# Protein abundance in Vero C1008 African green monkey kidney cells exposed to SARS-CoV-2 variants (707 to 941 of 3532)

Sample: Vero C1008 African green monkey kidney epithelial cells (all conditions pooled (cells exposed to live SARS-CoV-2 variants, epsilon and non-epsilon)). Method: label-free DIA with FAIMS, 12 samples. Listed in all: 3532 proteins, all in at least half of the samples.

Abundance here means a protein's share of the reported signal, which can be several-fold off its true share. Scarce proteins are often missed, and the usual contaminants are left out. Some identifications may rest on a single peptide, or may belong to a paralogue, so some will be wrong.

707. SYNE2, Nesprin-2 | 0.021%
708. OSTC, Oligosaccharyltransferase complex subunit OSTC | 0.021%
709. GATD1, Glutamine amidotransferase-like class 1 domain-containing protein 1 | 0.02%
710. EIF4G2, Eukaryotic translation initiation factor 4 gamma 2 | 0.02%
711. ALDH4A1, Delta-1-pyrroline-5-carboxylate dehydrogenase, mitochondrial | 0.02%
712. UQCRC1, Cytochrome b-c1 complex subunit 1, mitochondrial | 0.02%
713. VPS26A, Vacuolar protein sorting-associated protein 26A | 0.02%
714. ACTR2, Actin-related protein 2 | 0.02%
715. ATP5PO, ATP synthase peripheral stalk subunit OSCP, mitochondrial | 0.02%
716. FARSB, Phenylalanine--tRNA ligase beta subunit | 0.02%
717. FAF2, FAS-associated factor 2 | 0.02%
718. ALDH1B1, Aldehyde dehydrogenase X, mitochondrial | 0.02%
719. GARS1, Glycine--tRNA ligase | 0.02%
720. FABP5, Fatty acid-binding protein 5 | 0.02%
721. CAPN1, Calpain-1 catalytic subunit | 0.02%
722. TXNDC5, Thioredoxin domain-containing protein 5 | 0.02%
723. RHPN2, Rhophilin-2 | 0.02%
724. MTX2, Metaxin-2 | 0.02%
725. SNX3, Sorting nexin-3 | 0.02%
726. MCM3, DNA replication licensing factor MCM3 | 0.02%
727. RPS10/RPS10P5, Small ribosomal subunit protein eS10 | 0.02%
728. TAX1BP3, Tax1-binding protein 3 | 0.02%
729. NOP58, Nucleolar protein 58 | 0.02%
730. ARL3, ADP-ribosylation factor-like protein 3 | 0.02%
731. MAGOH/MAGOHB, Protein mago nashi homolog | 0.02%
732. MTDH, Protein LYRIC | 0.02%
733. RBM25, RNA-binding protein 25 | 0.02%
734. HDAC1/HDAC2, Histone deacetylase 1 | 0.02%
735. EIF5A, Eukaryotic translation initiation factor 5A-1 | 0.02%
736. UBE2D3/UBE2D2, Ubiquitin-conjugating enzyme E2 D3 | 0.02%
737. PCK2, Phosphoenolpyruvate carboxykinase [GTP], mitochondrial | 0.02%
738. WARS1, Tryptophan--tRNA ligase, cytoplasmic | 0.02%
739. ERGIC1, Endoplasmic reticulum-Golgi intermediate compartment protein 1 | 0.02%
740. PPP2CA, Serine/threonine-protein phosphatase 2A catalytic subunit alpha isoform | 0.019%
741. FKBP4, Peptidyl-prolyl cis-trans isomerase FKBP4 | 0.019%
742. MYO6, Unconventional myosin-VI | 0.019%
743. UBQLN4/UBQLN1, Ubiquilin-4 | 0.019%
744. PSMA6, Proteasome subunit alpha type-6 | 0.019%
745. FKBP8, Peptidyl-prolyl cis-trans isomerase FKBP8 | 0.019%
746. NNT, NAD(P) transhydrogenase, mitochondrial | 0.019%
747. VAMP3, Vesicle-associated membrane protein 3 | 0.019%
748. AGPS, Alkyldihydroxyacetonephosphate synthase, peroxisomal | 0.019%
749. RPS20, Small ribosomal subunit protein uS10 | 0.019%
750. GSN, Gelsolin | 0.019%
751. NSFL1C, NSFL1 cofactor p47 | 0.019%
752. ECH1, Delta(3,5)-Delta(2,4)-dienoyl-CoA isomerase, mitochondrial | 0.019%
753. ECHS1, Enoyl-CoA hydratase, mitochondrial | 0.019%
754. PGRMC2, Membrane-associated progesterone receptor component 2 | 0.019%
755. EIF5B, Eukaryotic translation initiation factor 5B | 0.019%
756. NUP155, Nuclear pore complex protein Nup155 | 0.019%
757. PSMD5, 26S proteasome non-ATPase regulatory subunit 5 | 0.019%
758. UBE2D1/UBE2D4, Ubiquitin-conjugating enzyme E2 D1 | 0.019%
759. PRKAR1A, cAMP-dependent protein kinase type I-alpha regulatory subunit | 0.019%
760. ATP13A1, Endoplasmic reticulum transmembrane helix translocase | 0.019%
761. ALDH18A1, Delta-1-pyrroline-5-carboxylate synthase | 0.019%
762. LMNB2, Lamin-B2 | 0.019%
763. DDX42, ATP-dependent RNA helicase DDX42 | 0.019%
764. UBR4, E3 ubiquitin-protein ligase UBR4 | 0.019%
765. MTPN, Myotrophin | 0.019%
766. PPIL3, Peptidyl-prolyl cis-trans isomerase-like 3 | 0.019%
767. MAPRE3, Microtubule-associated protein RP/EB family member 3 | 0.019%
768. ACTR1B, Beta-centractin | 0.018%
769. SMAD3/SMAD2, Mothers against decapentaplegic homolog 3 | 0.018%
770. RTCA, RNA 3'-terminal phosphate cyclase | 0.018%
771. MOGS, Mannosyl-oligosaccharide glucosidase | 0.018%
772. TUBAL3/TUBA4A/TUBA1C, Tubulin alpha chain-like 3 | 0.018%
773. DDX46, Probable ATP-dependent RNA helicase DDX46 | 0.018%
774. NUP54, Nucleoporin p54 | 0.018%
775. MAPK1IP1L, MAPK-interacting and spindle-stabilizing protein-like | 0.018%
776. TTLL12, Tubulin--tyrosine ligase-like protein 12 | 0.018%
777. GOT1, Aspartate aminotransferase, cytoplasmic | 0.018%
778. ENSA, Alpha-endosulfine | 0.018%
779. CAST, Calpastatin | 0.018%
780. TUBGCP2, Gamma-tubulin complex component 2 | 0.018%
781. PRKCA, Protein kinase C alpha type | 0.018%
782. BAIAP2, BAR/IMD domain-containing adapter protein 2 | 0.018%
783. TRA2A, Transformer-2 protein homolog alpha | 0.018%
784. MSH2, DNA mismatch repair protein Msh2 | 0.018%
785. CNPY2, Protein canopy homolog 2 | 0.018%
786. GLRX5, Glutaredoxin-related protein 5, mitochondrial | 0.018%
787. HNRNPL, Heterogeneous nuclear ribonucleoprotein L | 0.018%
788. CTNNA1, Catenin alpha-1 | 0.018%
789. SPTLC1, Serine palmitoyltransferase 1 | 0.018%
790. AIMP1, Aminoacyl tRNA synthase complex-interacting multifunctional protein 1 | 0.018%
791. PTCD3, Small ribosomal subunit protein mS39 | 0.018%
792. SMARCA5, SWI/SNF-related matrix-associated actin-dependent regulator of chromatin subfamily A member 5 | 0.018%
793. NENF, Neudesin | 0.018%
794. TPBG, Trophoblast glycoprotein | 0.018%
795. COPE, Coatomer subunit epsilon | 0.018%
796. RPL21, Large ribosomal subunit protein eL21 | 0.018%
797. TMEM33, Transmembrane protein 33 | 0.018%
798. SNX6, Sorting nexin-6 | 0.018%
799. SLC25A12/SLC25A13, Electrogenic aspartate/glutamate antiporter SLC25A12, mitochondrial | 0.018%
800. EMC1, ER membrane protein complex subunit 1 | 0.018%
801. ARPC1B, Actin-related protein 2/3 complex subunit 1B | 0.018%
802. PCMT1, Protein-L-isoaspartate(D-aspartate) O-methyltransferase | 0.018%
803. HM13, Signal peptide peptidase | 0.018%
804. SRSF11, Serine/arginine-rich splicing factor 11 | 0.017%
805. TRMT112, Multifunctional methyltransferase subunit TRM112-like protein | 0.017%
806. TUBB6, Tubulin beta-6 chain | 0.017%
807. SEC23IP, SEC23-interacting protein | 0.017%
808. ATP1B3, Sodium/potassium-transporting ATPase subunit beta-3 | 0.017%
809. S100A13, Protein S100-A13 | 0.017%
810. ACAA1, 3-ketoacyl-CoA thiolase, peroxisomal | 0.017%
811. UBE2M, NEDD8-conjugating enzyme Ubc12 | 0.017%
812. TIMM50, Mitochondrial import inner membrane translocase subunit TIM50 | 0.017%
813. SRM, Spermidine synthase | 0.017%
814. TES, Testin | 0.017%
815. DARS2, Aspartate--tRNA ligase, mitochondrial | 0.017%
816. ARPC3, Actin-related protein 2/3 complex subunit 3 | 0.017%
817. PITRM1, Presequence protease, mitochondrial | 0.017%
818. LRRC47, Leucine-rich repeat-containing protein 47 | 0.017%
819. DNAJB11, DnaJ homolog subfamily B member 11 | 0.017%
820. DCXR, L-xylulose reductase | 0.017%
821. MRPL12, Large ribosomal subunit protein bL12m | 0.017%
822. PKN2, Serine/threonine-protein kinase N2 | 0.017%
823. RAC1, Ras-related C3 botulinum toxin substrate 1 | 0.017%
824. GNS, N-acetylglucosamine-6-sulfatase | 0.017%
825. RPL6, Large ribosomal subunit protein eL6 | 0.017%
826. OAT, Ornithine aminotransferase, mitochondrial | 0.017%
827. MAP1B, Microtubule-associated protein 1B | 0.017%
828. LARP1, La-related protein 1 | 0.017%
829. SPR, Sepiapterin reductase | 0.017%
830. RAD23B, UV excision repair protein RAD23 homolog B | 0.017%
831. AP3D1, AP-3 complex subunit delta-1 | 0.017%
832. FBL, rRNA 2'-O-methyltransferase fibrillarin | 0.017%
833. EPS8L2, Epidermal growth factor receptor kinase substrate 8-like protein 2 | 0.017%
834. CD2AP, CD2-associated protein | 0.017%
835. ACSL3, Fatty acid CoA ligase Acsl3 | 0.017%
836. SSB, Lupus La protein | 0.017%
837. OAS3, 2'-5'-oligoadenylate synthase 3 | 0.017%
838. TSN, Translin | 0.017%
839. NONO, Non-POU domain-containing octamer-binding protein | 0.016%
840. EIF4G1, Eukaryotic translation initiation factor 4 gamma 1 | 0.016%
841. SERBP1, SERPINE1 mRNA-binding protein 1 | 0.016%
842. SEPTIN9, Septin-9 | 0.016%
843. AP1B1, AP-1 complex subunit beta-1 | 0.016%
844. CKAP5, Cytoskeleton-associated protein 5 | 0.016%
845. GNA13, Guanine nucleotide-binding protein subunit alpha-13 | 0.016%
846. CDC5L, Cell division cycle 5-like protein | 0.016%
847. DCTN1, Dynactin subunit 1 | 0.016%
848. UPF1, Regulator of nonsense transcripts 1 | 0.016%
849. SHMT1, Serine hydroxymethyltransferase, cytosolic | 0.016%
850. MRPL15, Large ribosomal subunit protein uL15m | 0.016%
851. PICALM, Phosphatidylinositol-binding clathrin assembly protein | 0.016%
852. NDUFA11, NADH dehydrogenase [ubiquinone] 1 alpha subcomplex subunit 11 | 0.016%
853. DENR, Density-regulated protein | 0.016%
854. MSI2, RNA-binding protein Musashi homolog 2 | 0.016%
855. GRB7, Growth factor receptor-bound protein 7 | 0.016%
856. UQCR10, Cytochrome b-c1 complex subunit 9 | 0.016%
857. MAT2B, Methionine adenosyltransferase 2 subunit beta | 0.016%
858. TOP2A/TOP2B, DNA topoisomerase 2-alpha | 0.016%
859. EBP, 3-beta-hydroxysteroid-Delta(8),Delta(7)-isomerase | 0.016%
860. RDH10, Retinol dehydrogenase 10 | 0.016%, found in 11 of 12
861. NARS1, Asparagine--tRNA ligase, cytoplasmic | 0.016%
862. SEC61A1, Protein transport protein Sec61 subunit alpha isoform 1 | 0.016%
863. NASP, Nuclear autoantigenic sperm protein | 0.016%
864. NOP2, 28S rRNA (cytosine(4447)-C(5))-methyltransferase | 0.016%
865. RPE, Ribulose-phosphate 3-epimerase | 0.016%
866. LAMTOR2, Ragulator complex protein LAMTOR2 | 0.016%
867. NPLOC4, Nuclear protein localization protein 4 homolog | 0.016%
868. PLS1, Plastin-1 | 0.016%
869. FUCA1, Tissue alpha-L-fucosidase | 0.016%
870. EIF1, Eukaryotic translation initiation factor 1 | 0.016%
871. POLR2B, DNA-directed RNA polymerase II subunit RPB2 | 0.016%
872. LACTB2, Endoribonuclease LACTB2 | 0.016%
873. EFL1, Elongation factor-like GTPase 1 | 0.016%
874. KARS1, Lysine--tRNA ligase | 0.016%
875. PLOD3, Multifunctional procollagen lysine hydroxylase and glycosyltransferase LH3 | 0.016%
876. EIF3E, Eukaryotic translation initiation factor 3 subunit E | 0.016%
877. ARPC5L, Actin-related protein 2/3 complex subunit 5-like protein | 0.016%
878. WASHC5, WASH complex subunit 5 | 0.016%
879. AP1M1, AP-1 complex subunit mu-1 | 0.016%
880. CTSL, Procathepsin L | 0.016%
881. IDI1, Isopentenyl-diphosphate Delta-isomerase 1 | 0.016%
882. PYGB, Glycogen phosphorylase, brain form | 0.015%
883. PSMB1, Proteasome subunit beta type-1 | 0.015%
884. PRKCI, Protein kinase C iota type | 0.015%
885. EIF3K, Eukaryotic translation initiation factor 3 subunit K | 0.015%
886. ESD, S-formylglutathione hydrolase | 0.015%
887. FMNL3/FMNL2, Formin-like protein 3 | 0.015%
888. GALNT2, Polypeptide N-acetylgalactosaminyltransferase 2 | 0.015%
889. MCM7, DNA replication licensing factor MCM7 | 0.015%
890. DDX18, ATP-dependent RNA helicase DDX18 | 0.015%
891. DNAJB1, DnaJ homolog subfamily B member 1 | 0.015%
892. EIF2S1, Eukaryotic translation initiation factor 2 subunit 1 | 0.015%
893. EIF3B, Eukaryotic translation initiation factor 3 subunit B | 0.015%
894. ATAD3A, ATPase family AAA domain-containing protein 3A | 0.015%
895. GUK1, Guanylate kinase | 0.015%
896. MCM4, DNA replication licensing factor MCM4 | 0.015%
897. COPS3, COP9 signalosome complex subunit 3 | 0.015%
898. ACOT7, Cytosolic acyl coenzyme A thioester hydrolase | 0.015%
899. DDX23, Probable ATP-dependent RNA helicase DDX23 | 0.015%
900. YKT6, Synaptobrevin homolog YKT6 | 0.015%
901. CHD4, Chromodomain-helicase-DNA-binding protein 4 | 0.015%
902. SAR1A, Small COPII coat GTPase SAR1A | 0.015%
903. CSTB, Cystatin-B | 0.015%
904. PSMA5, Proteasome subunit alpha type-5 | 0.015%
905. SEC14L2, SEC14-like protein 2 | 0.015%
906. DLST, Dihydrolipoyllysine-residue succinyltransferase component of 2-oxoglutarate dehydrogenase complex, mitochondrial | 0.015%
907. POLD1, DNA polymerase delta catalytic subunit | 0.015%
908. FUS/TAF15, RNA-binding protein FUS | 0.015%
909. CIRBP, Cold-inducible RNA-binding protein | 0.015%
910. PDLIM7, PDZ and LIM domain protein 7 | 0.015%
911. NSUN2, RNA cytosine C(5)-methyltransferase NSUN2 | 0.015%
912. GLB1, Beta-galactosidase | 0.015%
913. ABCD3, ATP-binding cassette sub-family D member 3 | 0.015%
914. AP2M1, AP-2 complex subunit mu | 0.015%
915. OGFR, Opioid growth factor receptor | 0.015%
916. SDHA, Succinate dehydrogenase [ubiquinone] flavoprotein subunit, mitochondrial | 0.015%
917. RAD50, DNA repair protein RAD50 | 0.014%
918. AIMP2, Aminoacyl tRNA synthase complex-interacting multifunctional protein 2 | 0.014%
919. AP2A2, AP-2 complex subunit alpha-2 | 0.014%
920. RUVBL2, RuvB-like 2 | 0.014%
921. HSPA2, Heat shock-related 70 kDa protein 2 | 0.014%
922. CPSF1, Cleavage and polyadenylation specificity factor subunit 1 | 0.014%
923. COPG1, Coatomer subunit gamma-1 | 0.014%
924. GET3, ATPase GET3 | 0.014%
925. ATP5PD, ATP synthase peripheral stalk subunit d, mitochondrial | 0.014%
926. CNOT1, CCR4-NOT transcription complex subunit 1 | 0.014%
927. OTUB2, Ubiquitin thioesterase OTUB2 | 0.014%
928. AP3B1, AP-3 complex subunit beta-1 | 0.014%
929. SARS2, Serine--tRNA ligase, mitochondrial | 0.014%
930. NACA, Nascent polypeptide-associated complex subunit alpha, muscle-specific form | 0.014%
931. RCC1, Regulator of chromosome condensation | 0.014%
932. BCAP31, B-cell receptor-associated protein 31 | 0.014%, found in 11 of 12
933. DERL1, Derlin-1 | 0.014%
934. TIMM8A, Mitochondrial import inner membrane translocase subunit Tim8 A | 0.014%
935. NUP88, Nuclear pore complex protein Nup88 | 0.014%
936. S100A11, Protein S100-A11 | 0.014%
937. RAB14, Ras-related protein Rab-14 | 0.014%
938. UBE2N/UBE2NL, Ubiquitin-conjugating enzyme E2 N | 0.014%
939. HS1BP3, HCLS1-binding protein 3 | 0.014%
940. SBDS, Ribosome maturation protein SBDS | 0.014%
941. HNRNPH2, Heterogeneous nuclear ribonucleoprotein H2 | 0.014%